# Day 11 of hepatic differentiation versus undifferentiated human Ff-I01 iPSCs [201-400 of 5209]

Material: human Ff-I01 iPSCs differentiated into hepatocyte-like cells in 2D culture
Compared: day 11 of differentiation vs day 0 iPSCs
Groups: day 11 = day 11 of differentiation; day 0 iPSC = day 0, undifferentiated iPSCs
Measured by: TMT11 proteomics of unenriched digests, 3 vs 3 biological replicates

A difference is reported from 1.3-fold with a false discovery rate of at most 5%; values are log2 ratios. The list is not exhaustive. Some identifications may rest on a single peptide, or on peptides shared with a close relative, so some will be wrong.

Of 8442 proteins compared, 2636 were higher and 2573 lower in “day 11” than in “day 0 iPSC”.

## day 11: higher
{"Gene": "FOLR1", "Description": "Folate receptor alpha", "Log2 fold change": "+3.6", "Consistent replicates": "3/3", "q": "3e-05"}
{"Gene": "FZD4", "Description": "Frizzled-4", "Log2 fold change": "+3.5", "Consistent replicates": "3/3", "q": "6e-05"}
{"Gene": "FBLN1", "Description": "Fibulin-1", "Log2 fold change": "+3.5", "Consistent replicates": "3/3", "q": "2e-05"}
{"Gene": "MYL4", "Description": "Myosin light chain 4", "Log2 fold change": "+3.5", "Consistent replicates": "3/3", "q": 0.0002}
{"Gene": "COLEC12", "Description": "Collectin-12", "Log2 fold change": "+3.5", "Consistent replicates": "3/3", "q": "3e-05"}
{"Gene": "CST3", "Description": "Cystatin-C", "Log2 fold change": "+3.5", "Consistent replicates": "3/3", "q": "5e-05"}
{"Gene": "SLC3A2", "Description": "4F2 cell-surface antigen heavy chain", "Log2 fold change": "+3.4", "Consistent replicates": "3/3", "q": "4e-05"}
{"Gene": "MGAT5", "Description": "Alpha-1,6-mannosylglycoprotein 6-beta-N-acetylglucosaminyltransferase A", "Log2 fold change": "+3.4", "Consistent replicates": "3/3", "q": 0.0003}
{"Gene": "SMPD1", "Description": "Sphingomyelin phosphodiesterase", "Log2 fold change": "+3.4", "Consistent replicates": "3/3", "q": "9e-05"}
{"Gene": "PRUNE2", "Description": "Protein prune homolog 2", "Log2 fold change": "+3.4", "Consistent replicates": "2/2", "q": 0.0005}
{"Gene": "ACP3", "Description": "Prostatic acid phosphatase", "Log2 fold change": "+3.4", "Consistent replicates": "3/3", "q": "8e-05"}
{"Gene": "PLCXD3", "Description": "PI-PLC X domain-containing protein 3", "Log2 fold change": "+3.4", "Consistent replicates": "3/3", "q": 0.003}
{"Gene": "HACD2", "Description": "Very-long-chain (3R)-3-hydroxyacyl-CoA dehydratase 2", "Log2 fold change": "+3.4", "Consistent replicates": "3/3", "q": 0.0002}
{"Gene": "WLS", "Description": "Protein wntless homolog", "Log2 fold change": "+3.4", "Consistent replicates": "3/3", "q": "4e-05"}
{"Gene": "PRODH2", "Description": "Probable proline dehydrogenase 2", "Log2 fold change": "+3.4", "Consistent replicates": "3/3", "q": 0.001}
{"Gene": "CRELD1", "Description": "Protein disulfide isomerase CRELD1", "Log2 fold change": "+3.4", "Consistent replicates": "3/3", "q": "3e-05"}
{"Gene": "CTSV", "Description": "Cathepsin L2", "Log2 fold change": "+3.4", "Consistent replicates": "3/3", "q": "6e-05"}
{"Gene": "GPC3", "Description": "Glypican-3", "Log2 fold change": "+3.3", "Consistent replicates": "3/3", "q": "8e-05"}
{"Gene": "CCDC141", "Description": "Coiled-coil domain-containing protein 141", "Log2 fold change": "+3.3", "Consistent replicates": "3/3", "q": "9e-05"}
{"Gene": "TMEM88", "Description": "Transmembrane protein 88", "Log2 fold change": "+3.3", "Consistent replicates": "2/2", "q": 0.0008}
{"Gene": "ACE", "Description": "Angiotensin-converting enzyme", "Log2 fold change": "+3.3", "Consistent replicates": "3/3", "q": "7e-05"}
{"Gene": "HNF1B", "Description": "Hepatocyte nuclear factor 1-beta", "Log2 fold change": "+3.3", "Consistent replicates": "3/3", "q": "8e-05"}
{"Gene": "CER1", "Description": "Cerberus", "Log2 fold change": "+3.3", "Consistent replicates": "3/3", "q": 0.0005}
{"Gene": "OAF", "Description": "Out at first protein homolog", "Log2 fold change": "+3.3", "Consistent replicates": "3/3", "q": 0.0007}
{"Gene": "CNTRL", "Description": "Centriolin", "Log2 fold change": "+3.3", "Consistent replicates": "3/3", "q": "9e-05"}
{"Gene": "LEFTY1", "Description": "Left-right determination factor 1", "Log2 fold change": "+3.3", "Consistent replicates": "3/3", "q": 0.0001}
{"Gene": "DIO3", "Description": "Thyroxine 5-deiodinase", "Log2 fold change": "+3.3", "Consistent replicates": "3/3", "q": 0.0003}
{"Gene": "HMGCS2", "Description": "Hydroxymethylglutaryl-CoA synthase, mitochondrial", "Log2 fold change": "+3.3", "Consistent replicates": "3/3", "q": 0.002}
{"Gene": "CHST9", "Description": "Carbohydrate sulfotransferase 9", "Log2 fold change": "+3.2", "Consistent replicates": "3/3", "q": 0.0004}
{"Gene": "SLC22A18", "Description": "Solute carrier family 22 member 18", "Log2 fold change": "+3.2", "Consistent replicates": "3/3", "q": "5e-05"}
{"Gene": "DNMT3L", "Description": "DNA (cytosine-5)-methyltransferase 3-like", "Log2 fold change": "+3.2", "Consistent replicates": "3/3", "q": "4e-05"}
{"Gene": "SLC37A4", "Description": "Glucose-6-phosphate exchanger SLC37A4", "Log2 fold change": "+3.2", "Consistent replicates": "3/3", "q": "3e-05"}
{"Gene": "SULF2", "Description": "Extracellular sulfatase Sulf-2", "Log2 fold change": "+3.2", "Consistent replicates": "3/3", "q": "8e-05"}
{"Gene": "S100A13", "Description": "Protein S100-A13", "Log2 fold change": "+3.2", "Consistent replicates": "3/3", "q": "5e-05"}
{"Gene": "LY75", "Description": "Lymphocyte antigen 75", "Log2 fold change": "+3.2", "Consistent replicates": "2/2", "q": 0.001}
{"Gene": "MPZL2", "Description": "Myelin protein zero-like protein 2", "Log2 fold change": "+3.2", "Consistent replicates": "3/3", "q": 0.003}
{"Gene": "SLC2A5", "Description": "Solute carrier family 2, facilitated glucose transporter member 5", "Log2 fold change": "+3.2", "Consistent replicates": "2/2", "q": 0.03}
{"Gene": "S100A10", "Description": "Protein S100-A10", "Log2 fold change": "+3.2", "Consistent replicates": "3/3", "q": "6e-05"}
{"Gene": "CYP27A1", "Description": "Sterol 26-hydroxylase, mitochondrial", "Log2 fold change": "+3.2", "Consistent replicates": "3/3", "q": "5e-05"}
{"Gene": "NPC2", "Description": "Epididymal secretory protein E1", "Log2 fold change": "+3.2", "Consistent replicates": "3/3", "q": "9e-05"}
{"Gene": "SLC39A4", "Description": "Zinc transporter ZIP4", "Log2 fold change": "+3.2", "Consistent replicates": "3/3", "q": 0.001}
{"Gene": "PRSS35", "Description": "Inactive serine protease 35", "Log2 fold change": "+3.2", "Consistent replicates": "2/2", "q": 0.001}
{"Gene": "TCEA3", "Description": "Transcription elongation factor A protein 3", "Log2 fold change": "+3.2", "Consistent replicates": "3/3", "q": "9e-05"}
{"Gene": "SPINT1", "Description": "Kunitz-type protease inhibitor 1", "Log2 fold change": "+3.1", "Consistent replicates": "2/2", "q": 0.006}
{"Gene": "CD34", "Description": "Hematopoietic progenitor cell antigen CD34", "Log2 fold change": "+3.1", "Consistent replicates": "3/3", "q": 0.0006}
{"Gene": "IL6ST", "Description": "Interleukin-6 receptor subunit beta", "Log2 fold change": "+3.1", "Consistent replicates": "3/3", "q": "5e-05"}
{"Gene": "IGFBP3", "Description": "Insulin-like growth factor-binding protein 3", "Log2 fold change": "+3.1", "Consistent replicates": "2/2", "q": 0.0002}
{"Gene": "SRPX", "Description": "Sushi repeat-containing protein SRPX", "Log2 fold change": "+3.1", "Consistent replicates": "3/3", "q": 0.0009}
{"Gene": "KIF26B", "Description": "Kinesin-like protein", "Log2 fold change": "+3.1", "Consistent replicates": "2/2", "q": 0.002}
{"Gene": "AQP3", "Description": "Aquaporin-3", "Log2 fold change": "+3.1", "Consistent replicates": "3/3", "q": 0.0004}
{"Gene": "CDH2", "Description": "Cadherin-2", "Log2 fold change": "+3.1", "Consistent replicates": "3/3", "q": "4e-05"}
{"Gene": "AGRN", "Description": "Agrin", "Log2 fold change": "+3.1", "Consistent replicates": "3/3", "q": "7e-05"}
{"Gene": "F3", "Description": "Tissue factor", "Log2 fold change": "+3.1", "Consistent replicates": "3/3", "q": 0.003}
{"Gene": "CLDN7", "Description": "Claudin", "Log2 fold change": "+3.1", "Consistent replicates": "3/3", "q": 0.0001}
{"Gene": "SLCO2A1", "Description": "Solute carrier organic anion transporter family member 2A1", "Log2 fold change": "+3.1", "Consistent replicates": "3/3", "q": 0.0002}
{"Gene": "P4HA2", "Description": "Prolyl 4-hydroxylase subunit alpha-2", "Log2 fold change": "+3.1", "Consistent replicates": "3/3", "q": 0.0001}
{"Gene": "EFNB2", "Description": "Ephrin-B2", "Log2 fold change": "+3.0", "Consistent replicates": "2/2", "q": 0.0007}
{"Gene": "AKR1B10", "Description": "Aldo-keto reductase family 1 member B10", "Log2 fold change": "+3.0", "Consistent replicates": "3/3", "q": 0.007}
{"Gene": "FST", "Description": "Follistatin", "Log2 fold change": "+3.0", "Consistent replicates": "3/3", "q": "4e-05"}
{"Gene": "CCDC92", "Description": "Coiled-coil domain-containing protein 92", "Log2 fold change": "+3.0", "Consistent replicates": "2/2", "q": 0.002}
{"Gene": "HMGN2", "Description": "Non-histone chromosomal protein HMG-17", "Log2 fold change": "+3.0", "Consistent replicates": "3/3", "q": "5e-05"}
{"Gene": "PCBD1", "Description": "Pterin-4-alpha-carbinolamine dehydratase", "Log2 fold change": "+3.0", "Consistent replicates": "3/3", "q": "6e-05"}
{"Gene": "PAG1", "Description": "Phosphoprotein associated with glycosphingolipid-enriched microdomains 1", "Log2 fold change": "+3.0", "Consistent replicates": "2/2", "q": 0.01}
{"Gene": "HSPG2", "Description": "Basement membrane-specific heparan sulfate proteoglycan core protein", "Log2 fold change": "+3.0", "Consistent replicates": "3/3", "q": 0.0001}
{"Gene": "HGSNAT", "Description": "Heparan-alpha-glucosaminide N-acetyltransferase", "Log2 fold change": "+3.0", "Consistent replicates": "3/3", "q": 0.0002}
{"Gene": "FREM2", "Description": "FRAS1-related extracellular matrix protein 2", "Log2 fold change": "+3.0", "Consistent replicates": "3/3", "q": "3e-05"}
{"Gene": "KLHL15", "Description": "Kelch-like protein 15", "Log2 fold change": "+3.0", "Consistent replicates": "3/3", "q": 0.03}
{"Gene": "APOE", "Description": "Apolipoprotein E", "Log2 fold change": "+3.0", "Consistent replicates": "3/3", "q": "5e-05"}
{"Gene": "GLUD2", "Description": "Glutamate dehydrogenase 2, mitochondrial", "Log2 fold change": "+3.0", "Consistent replicates": "3/3", "q": 0.002}
{"Gene": "DSP", "Description": "Desmoplakin", "Log2 fold change": "+3.0", "Consistent replicates": "3/3", "q": "3e-05"}
{"Gene": "PLCE1", "Description": "1-phosphatidylinositol 4,5-bisphosphate phosphodiesterase epsilon-1", "Log2 fold change": "+3.0", "Consistent replicates": "3/3", "q": 0.0003}
{"Gene": "FMOD", "Description": "Fibromodulin", "Log2 fold change": "+3.0", "Consistent replicates": "2/2", "q": 0.003}
{"Gene": "MXRA7", "Description": "Matrix-remodeling-associated protein 7", "Log2 fold change": "+3.0", "Consistent replicates": "3/3", "q": 0.0001}
{"Gene": "NOSTRIN", "Description": "Nostrin", "Log2 fold change": "+3.0", "Consistent replicates": "3/3", "q": 0.0003}
{"Gene": "PRICKLE2", "Description": "Prickle-like protein 2", "Log2 fold change": "+3.0", "Consistent replicates": "2/2", "q": 0.0003}
{"Gene": "C1QTNF6", "Description": "Complement C1q tumor necrosis factor-related protein 6", "Log2 fold change": "+3.0", "Consistent replicates": "3/3", "q": 0.0002}
{"Gene": "PHF24", "Description": "PHD finger protein 24", "Log2 fold change": "+3.0", "Consistent replicates": "3/3", "q": 0.0002}
{"Gene": "GATA6", "Description": "Transcription factor GATA-6", "Log2 fold change": "+3.0", "Consistent replicates": "3/3", "q": "5e-05"}
{"Gene": "FMO5", "Description": "Flavin-containing monooxygenase 5", "Log2 fold change": "+3.0", "Consistent replicates": "3/3", "q": 0.0001}
{"Gene": "ZBED2", "Description": "Zinc finger BED domain-containing protein 2", "Log2 fold change": "+3.0", "Consistent replicates": "3/3", "q": 0.0003}
{"Gene": "GDF15", "Description": "Growth/differentiation factor 15", "Log2 fold change": "+3.0", "Consistent replicates": "3/3", "q": 0.0003}
{"Gene": "B4GALT4", "Description": "Beta-1,4-galactosyltransferase 4", "Log2 fold change": "+2.9", "Consistent replicates": "3/3", "q": "5e-05"}
{"Gene": "KRT8", "Description": "Keratin, type II cytoskeletal 8", "Log2 fold change": "+2.9", "Consistent replicates": "3/3", "q": "3e-05"}
{"Gene": "FRZB", "Description": "Secreted frizzled-related protein 3", "Log2 fold change": "+2.9", "Consistent replicates": "3/3", "q": "7e-05"}
{"Gene": "LIN54", "Description": "Protein lin-54 homolog", "Log2 fold change": "+2.9", "Consistent replicates": "2/2", "q": 0.002}
{"Gene": "DAB2", "Description": "Disabled homolog 2", "Log2 fold change": "+2.9", "Consistent replicates": "3/3", "q": "3e-05"}
{"Gene": "TNC", "Description": "Tenascin", "Log2 fold change": "+2.9", "Consistent replicates": "3/3", "q": 0.0002}
{"Gene": "TFF1", "Description": "Trefoil factor 1", "Log2 fold change": "+2.9", "Consistent replicates": "3/3", "q": 0.0002}
{"Gene": "DKK4", "Description": "Dickkopf-related protein 4", "Log2 fold change": "+2.9", "Consistent replicates": "2/2", "q": 0.0002}
{"Gene": "SPINT1", "Description": "Kunitz-type protease inhibitor 1", "Log2 fold change": "+2.9", "Consistent replicates": "3/3", "q": "5e-05"}
{"Gene": "MGST2", "Description": "Microsomal glutathione S-transferase 2", "Log2 fold change": "+2.9", "Consistent replicates": "3/3", "q": "6e-05"}
{"Gene": "SLC25A20", "Description": "Mitochondrial carnitine/acylcarnitine carrier protein", "Log2 fold change": "+2.9", "Consistent replicates": "3/3", "q": "3e-05"}
{"Gene": "HDHD3", "Description": "Haloacid dehalogenase-like hydrolase domain-containing protein 3", "Log2 fold change": "+2.9", "Consistent replicates": "3/3", "q": "5e-05"}
{"Gene": "TMEM141", "Description": "Transmembrane protein 141", "Log2 fold change": "+2.9", "Consistent replicates": "3/3", "q": 0.0002}
{"Gene": "EHHADH", "Description": "Peroxisomal bifunctional enzyme", "Log2 fold change": "+2.9", "Consistent replicates": "3/3", "q": "3e-05"}
{"Gene": "PTPN5", "Description": "Tyrosine-protein phosphatase non-receptor type 5", "Log2 fold change": "+2.9", "Consistent replicates": "3/3", "q": 0.001}
{"Gene": "SERPINB11", "Description": "Serpin family B member 11", "Log2 fold change": "+2.9", "Consistent replicates": "2/2", "q": 0.02}
{"Gene": "LAMA1", "Description": "Laminin subunit alpha-1", "Log2 fold change": "+2.9", "Consistent replicates": "3/3", "q": "8e-05"}
{"Gene": "CYP1B1", "Description": "Cytochrome P450 1B1", "Log2 fold change": "+2.9", "Consistent replicates": "2/2", "q": 0.004}
{"Gene": "C1S", "Description": "Complement C1s subcomponent", "Log2 fold change": "+2.9", "Consistent replicates": "3/3", "q": 0.0002}

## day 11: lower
{"Gene": "NUDT10", "Description": "Diphosphoinositol polyphosphate phosphohydrolase 3-alpha", "Log2 fold change": -2.8, "Consistent replicates": "3/3", "q": "9e-05"}
{"Gene": "GPI", "Description": "Glucose-6-phosphate isomerase", "Log2 fold change": -2.8, "Consistent replicates": "3/3", "q": "6e-05"}
{"Gene": "ERCC6L", "Description": "DNA excision repair protein ERCC-6-like", "Log2 fold change": -2.8, "Consistent replicates": "3/3", "q": "4e-05"}
{"Gene": "CAVIN1", "Description": "Caveolae-associated protein 1", "Log2 fold change": -2.8, "Consistent replicates": "3/3", "q": 0.0001}
{"Gene": "SKA2", "Description": "Spindle and kinetochore-associated protein 2", "Log2 fold change": -2.8, "Consistent replicates": "3/3", "q": "6e-05"}
{"Gene": "NIBAN1", "Description": "Protein Niban 1", "Log2 fold change": -2.8, "Consistent replicates": "3/3", "q": 0.0004}
{"Gene": "ARG2", "Description": "Arginase-2, mitochondrial", "Log2 fold change": -2.8, "Consistent replicates": "3/3", "q": 0.0001}
{"Gene": "HIKESHI", "Description": "Protein Hikeshi", "Log2 fold change": -2.8, "Consistent replicates": "3/3", "q": 0.0002}
{"Gene": "PAICS", "Description": "Bifunctional phosphoribosylaminoimidazole carboxylase/phosphoribosylaminoimidazole succinocarboxamide synthetase", "Log2 fold change": -2.8, "Consistent replicates": "3/3", "q": "3e-05"}
{"Gene": "SKA1", "Description": "SKA complex subunit 1", "Log2 fold change": -2.8, "Consistent replicates": "3/3", "q": "8e-05"}
{"Gene": "ASMTL", "Description": "Probable bifunctional dTTP/UTP pyrophosphatase/methyltransferase protein", "Log2 fold change": -2.8, "Consistent replicates": "3/3", "q": "8e-05"}
{"Gene": "GNAO1", "Description": "Guanine nucleotide-binding protein G(o) subunit alpha", "Log2 fold change": -2.8, "Consistent replicates": "3/3", "q": 0.0002}
{"Gene": "PLXDC2", "Description": "Plexin domain-containing protein 2", "Log2 fold change": -2.8, "Consistent replicates": "2/2", "q": 0.0006}
{"Gene": "UBE2S", "Description": "Ubiquitin-conjugating enzyme E2 S", "Log2 fold change": -2.7, "Consistent replicates": "3/3", "q": "4e-05"}
{"Gene": "SKA3", "Description": "Spindle and kinetochore-associated protein 3", "Log2 fold change": -2.7, "Consistent replicates": "3/3", "q": "5e-05"}
{"Gene": "TIMELESS", "Description": "Protein timeless homolog", "Log2 fold change": -2.7, "Consistent replicates": "3/3", "q": "6e-05"}
{"Gene": "CCNA2", "Description": "Cyclin-A2", "Log2 fold change": -2.7, "Consistent replicates": "3/3", "q": 0.0003}
{"Gene": "SORL1", "Description": "Sortilin-related receptor", "Log2 fold change": -2.7, "Consistent replicates": "3/3", "q": "6e-05"}
{"Gene": "FSD1", "Description": "Fibronectin type III and SPRY domain-containing protein 1", "Log2 fold change": -2.7, "Consistent replicates": "3/3", "q": 0.0006}
{"Gene": "POLA2", "Description": "DNA polymerase alpha subunit B", "Log2 fold change": -2.7, "Consistent replicates": "3/3", "q": "8e-05"}
{"Gene": "CDC20", "Description": "Cell division cycle protein 20 homolog", "Log2 fold change": -2.7, "Consistent replicates": "3/3", "q": 0.0001}
{"Gene": "SAAL1", "Description": "Protein SAAL1", "Log2 fold change": -2.7, "Consistent replicates": "3/3", "q": 0.0001}
{"Gene": "DPYSL4", "Description": "Dihydropyrimidinase-related protein 4", "Log2 fold change": -2.7, "Consistent replicates": "3/3", "q": 0.0001}
{"Gene": "CCNB1", "Description": "G2/mitotic-specific cyclin-B1", "Log2 fold change": -2.7, "Consistent replicates": "3/3", "q": "8e-05"}
{"Gene": "ISYNA1", "Description": "Inositol-3-phosphate synthase 1", "Log2 fold change": -2.7, "Consistent replicates": "3/3", "q": "7e-05"}
{"Gene": "ITPK1", "Description": "Inositol-tetrakisphosphate 1-kinase", "Log2 fold change": -2.7, "Consistent replicates": "3/3", "q": "6e-05"}
{"Gene": "STAT5A", "Description": "Signal transducer and activator of transcription", "Log2 fold change": -2.7, "Consistent replicates": "3/3", "q": 0.0008}
{"Gene": "FAM124A", "Description": "Protein FAM124A", "Log2 fold change": -2.6, "Consistent replicates": "3/3", "q": "8e-05"}
{"Gene": "PFAS", "Description": "Phosphoribosylformylglycinamidine synthase", "Log2 fold change": -2.6, "Consistent replicates": "3/3", "q": "6e-05"}
{"Gene": "CORO1A", "Description": "Coronin-1A", "Log2 fold change": -2.6, "Consistent replicates": "3/3", "q": "7e-05"}
{"Gene": "TMSB4X", "Description": "Thymosin beta-4", "Log2 fold change": -2.6, "Consistent replicates": "3/3", "q": 0.0003}
{"Gene": "RAD51AP1", "Description": "RAD51-associated protein 1", "Log2 fold change": -2.6, "Consistent replicates": "3/3", "q": 0.0003}
{"Gene": "HSPA2", "Description": "Heat shock-related 70 kDa protein 2", "Log2 fold change": -2.6, "Consistent replicates": "3/3", "q": "7e-05"}
{"Gene": "KIAA0101", "Description": "PCNA-associated factor", "Log2 fold change": -2.6, "Consistent replicates": "3/3", "q": 0.0003}
{"Gene": "KIF2C", "Description": "Kinesin-like protein KIF2C", "Log2 fold change": -2.6, "Consistent replicates": "3/3", "q": "3e-05"}
{"Gene": "LRRC20", "Description": "Leucine-rich repeat-containing protein 20", "Log2 fold change": -2.6, "Consistent replicates": "3/3", "q": 0.0002}
{"Gene": "ACOT7", "Description": "Cytosolic acyl coenzyme A thioester hydrolase", "Log2 fold change": -2.6, "Consistent replicates": "3/3", "q": "4e-05"}
{"Gene": "CYB5R2", "Description": "NADH-cytochrome b5 reductase 2", "Log2 fold change": -2.6, "Consistent replicates": "3/3", "q": "8e-05"}
{"Gene": "LRRN1", "Description": "Leucine-rich repeat neuronal protein 1", "Log2 fold change": -2.6, "Consistent replicates": "3/3", "q": 0.0001}
{"Gene": "GINS4", "Description": "DNA replication complex GINS protein SLD5", "Log2 fold change": -2.6, "Consistent replicates": "3/3", "q": "9e-05"}
{"Gene": "MTHFD1", "Description": "C-1-tetrahydrofolate synthase, cytoplasmic", "Log2 fold change": -2.6, "Consistent replicates": "3/3", "q": "4e-05"}
{"Gene": "PRKCB", "Description": "Protein kinase C beta type", "Log2 fold change": -2.6, "Consistent replicates": "2/2", "q": 0.001}
{"Gene": "CHEK1", "Description": "Serine/threonine-protein kinase Chk1", "Log2 fold change": -2.6, "Consistent replicates": "3/3", "q": 0.0002}
{"Gene": "CCNB2", "Description": "G2/mitotic-specific cyclin-B2", "Log2 fold change": -2.5, "Consistent replicates": "2/2", "q": 0.0008}
{"Gene": "GART", "Description": "Trifunctional purine biosynthetic protein adenosine-3", "Log2 fold change": -2.5, "Consistent replicates": "3/3", "q": "5e-05"}
{"Gene": "MIS18A", "Description": "Protein Mis18-alpha", "Log2 fold change": -2.5, "Consistent replicates": "3/3", "q": 0.0006}
{"Gene": "PRPS2", "Description": "Ribose-phosphate pyrophosphokinase 2", "Log2 fold change": -2.5, "Consistent replicates": "3/3", "q": "4e-05"}
{"Gene": "WDR54", "Description": "WD repeat-containing protein 54", "Log2 fold change": -2.5, "Consistent replicates": "2/2", "q": 0.001}
{"Gene": "CHAC2", "Description": "Glutathione-specific gamma-glutamylcyclotransferase 2", "Log2 fold change": -2.5, "Consistent replicates": "2/2", "q": 0.0008}
{"Gene": "HMMR", "Description": "Hyaluronan mediated motility receptor", "Log2 fold change": -2.5, "Consistent replicates": "3/3", "q": "9e-05"}
{"Gene": "PRPS1", "Description": "Ribose-phosphate pyrophosphokinase 1", "Log2 fold change": -2.5, "Consistent replicates": "3/3", "q": "4e-05"}
{"Gene": "PLK1", "Description": "Serine/threonine-protein kinase PLK1", "Log2 fold change": -2.5, "Consistent replicates": "3/3", "q": "4e-05"}
{"Gene": "FAM64A", "Description": "Protein FAM64A", "Log2 fold change": -2.5, "Consistent replicates": "3/3", "q": 0.001}
{"Gene": "GINS1", "Description": "DNA replication complex GINS protein PSF1", "Log2 fold change": -2.5, "Consistent replicates": "3/3", "q": "7e-05"}
{"Gene": "NCDN", "Description": "Neurochondrin", "Log2 fold change": -2.5, "Consistent replicates": "3/3", "q": "5e-05"}
{"Gene": "FANCI", "Description": "Fanconi anemia group I protein", "Log2 fold change": -2.5, "Consistent replicates": "3/3", "q": "6e-05"}
{"Gene": "DES", "Description": "Desmin", "Log2 fold change": -2.5, "Consistent replicates": "2/2", "q": 0.002}
{"Gene": "UBE2E1", "Description": "Ubiquitin-conjugating enzyme E2 E1", "Log2 fold change": -2.5, "Consistent replicates": "3/3", "q": 0.0001}
{"Gene": "PRTFDC1", "Description": "Phosphoribosyltransferase domain-containing protein 1", "Log2 fold change": -2.5, "Consistent replicates": "3/3", "q": "8e-05"}
{"Gene": "CENPH", "Description": "Centromere protein H", "Log2 fold change": -2.5, "Consistent replicates": "3/3", "q": "5e-05"}
{"Gene": "PHGDH", "Description": "D-3-phosphoglycerate dehydrogenase", "Log2 fold change": -2.5, "Consistent replicates": "3/3", "q": "7e-05"}
{"Gene": "ID1", "Description": "DNA-binding protein inhibitor ID-1", "Log2 fold change": -2.5, "Consistent replicates": "3/3", "q": 0.0003}
{"Gene": "MIS18BP1", "Description": "Mis18-binding protein 1", "Log2 fold change": -2.5, "Consistent replicates": "2/2", "q": 0.003}
{"Gene": "RPL22L1", "Description": "60S ribosomal protein L22-like 1", "Log2 fold change": -2.5, "Consistent replicates": "3/3", "q": 0.0002}
{"Gene": "NOPCHAP1", "Description": "NOP protein chaperone 1", "Log2 fold change": -2.5, "Consistent replicates": "3/3", "q": 0.0003}
{"Gene": "TCF3", "Description": "Transcription factor E2-alpha", "Log2 fold change": -2.4, "Consistent replicates": "3/3", "q": 0.0003}
{"Gene": "CHAF1B", "Description": "Chromatin assembly factor 1 subunit B", "Log2 fold change": -2.4, "Consistent replicates": "3/3", "q": "6e-05"}
{"Gene": "MCM2", "Description": "DNA replication licensing factor MCM2", "Log2 fold change": -2.4, "Consistent replicates": "3/3", "q": "6e-05"}
{"Gene": "CYP2S1", "Description": "Cytochrome P450 2S1", "Log2 fold change": -2.4, "Consistent replicates": "3/3", "q": "5e-05"}
{"Gene": "AS3MT", "Description": "Arsenite methyltransferase", "Log2 fold change": -2.4, "Consistent replicates": "3/3", "q": 0.0002}
{"Gene": "MCM6", "Description": "DNA replication licensing factor MCM6", "Log2 fold change": -2.4, "Consistent replicates": "3/3", "q": "5e-05"}
{"Gene": "PRIM1", "Description": "DNA primase small subunit", "Log2 fold change": -2.4, "Consistent replicates": "3/3", "q": 0.0009}
{"Gene": "GINS3", "Description": "DNA replication complex GINS protein PSF3", "Log2 fold change": -2.4, "Consistent replicates": "3/3", "q": 0.0001}
{"Gene": "WBP2", "Description": "WW domain-binding protein 2", "Log2 fold change": -2.4, "Consistent replicates": "2/2", "q": 0.003}
{"Gene": "PPAT", "Description": "Amidophosphoribosyltransferase", "Log2 fold change": -2.4, "Consistent replicates": "3/3", "q": "5e-05"}
{"Gene": "MASTL", "Description": "Serine/threonine-protein kinase greatwall", "Log2 fold change": -2.4, "Consistent replicates": "3/3", "q": 0.0003}
{"Gene": "PLAUR", "Description": "Urokinase plasminogen activator surface receptor", "Log2 fold change": -2.4, "Consistent replicates": "2/2", "q": 0.003}
{"Gene": "KCTD1", "Description": "BTB/POZ domain-containing protein KCTD1", "Log2 fold change": -2.4, "Consistent replicates": "2/2", "q": 0.001}
{"Gene": "VCL", "Description": "Vinculin", "Log2 fold change": -2.4, "Consistent replicates": "3/3", "q": "5e-05"}
{"Gene": "PRIM2", "Description": "DNA primase large subunit", "Log2 fold change": -2.4, "Consistent replicates": "3/3", "q": 0.0002}
{"Gene": "UBE2E2", "Description": "Ubiquitin-conjugating enzyme E2 E2", "Log2 fold change": -2.4, "Consistent replicates": "3/3", "q": 0.0001}
{"Gene": "APOL2", "Description": "Apolipoprotein L2", "Log2 fold change": -2.4, "Consistent replicates": "3/3", "q": 0.0001}
{"Gene": "GINS2", "Description": "DNA replication complex GINS protein PSF2", "Log2 fold change": -2.4, "Consistent replicates": "3/3", "q": 0.0002}
{"Gene": "FANCD2", "Description": "Fanconi anemia group D2 protein", "Log2 fold change": -2.4, "Consistent replicates": "3/3", "q": "6e-05"}
{"Gene": "MCM4", "Description": "DNA replication licensing factor MCM4", "Log2 fold change": -2.4, "Consistent replicates": "3/3", "q": "8e-05"}
{"Gene": "TTC9", "Description": "Tetratricopeptide repeat protein 9A", "Log2 fold change": -2.4, "Consistent replicates": "3/3", "q": 0.0002}
{"Gene": "GPM6B", "Description": "Neuronal membrane glycoprotein M6-b", "Log2 fold change": -2.4, "Consistent replicates": "3/3", "q": 0.0001}
{"Gene": "PYGM", "Description": "Glycogen phosphorylase, muscle form", "Log2 fold change": -2.4, "Consistent replicates": "2/2", "q": 0.003}
{"Gene": "LGALS3BP", "Description": "Galectin-3-binding protein", "Log2 fold change": -2.4, "Consistent replicates": "3/3", "q": "8e-05"}
{"Gene": "FKBP1B", "Description": "Peptidyl-prolyl cis-trans isomerase FKBP1B", "Log2 fold change": -2.4, "Consistent replicates": "3/3", "q": 0.0003}
{"Gene": "GSDMD", "Description": "Gasdermin-D", "Log2 fold change": -2.4, "Consistent replicates": "3/3", "q": 0.0001}
{"Gene": "BST2", "Description": "Bone marrow stromal antigen 2", "Log2 fold change": -2.4, "Consistent replicates": "3/3", "q": "6e-05"}
{"Gene": "MCM7", "Description": "DNA replication licensing factor MCM7", "Log2 fold change": -2.4, "Consistent replicates": "3/3", "q": "6e-05"}
{"Gene": "AKR1B1", "Description": "Aldo-keto reductase family 1 member B1", "Log2 fold change": -2.4, "Consistent replicates": "3/3", "q": 0.0002}
{"Gene": "UBE2G1", "Description": "Ubiquitin-conjugating enzyme E2 G1", "Log2 fold change": -2.4, "Consistent replicates": "3/3", "q": "7e-05"}
{"Gene": "CDC123", "Description": "Translation initiation factor eIF2 assembly protein", "Log2 fold change": -2.3, "Consistent replicates": "3/3", "q": "5e-05"}
{"Gene": "LIG1", "Description": "DNA ligase 1", "Log2 fold change": -2.3, "Consistent replicates": "3/3", "q": "6e-05"}
{"Gene": "DUSP16", "Description": "Dual specificity protein phosphatase 16", "Log2 fold change": -2.3, "Consistent replicates": "2/2", "q": 0.001}
{"Gene": "RRM1", "Description": "Ribonucleoside-diphosphate reductase large subunit", "Log2 fold change": -2.3, "Consistent replicates": "3/3", "q": "5e-05"}
{"Gene": "CSRP1", "Description": "Cysteine and glycine-rich protein 1", "Log2 fold change": -2.3, "Consistent replicates": "3/3", "q": 0.001}